**Ccdc92b, Coiled-coil domain containing 92B, Mus musculus**

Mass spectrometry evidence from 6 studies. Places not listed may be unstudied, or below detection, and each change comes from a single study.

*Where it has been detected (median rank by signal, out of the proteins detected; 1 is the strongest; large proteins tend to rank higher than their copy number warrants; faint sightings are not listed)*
  primary neurons [rank 2600 of 9200 (1 study)]
  MIN6 cells [rank 4700 of 8300 (1 study)]
  cortical neurons [rank 4900 of 8600 (1 study)]
  thalamus [rank 6200 of 8800 (1 study)]

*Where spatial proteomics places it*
  cytoplasm [liver]

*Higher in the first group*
  CMTR1 conditional knockout (Emx1-Cre) vs wild type, in hippocampus of 10-week-old male mice: 2x (n=4)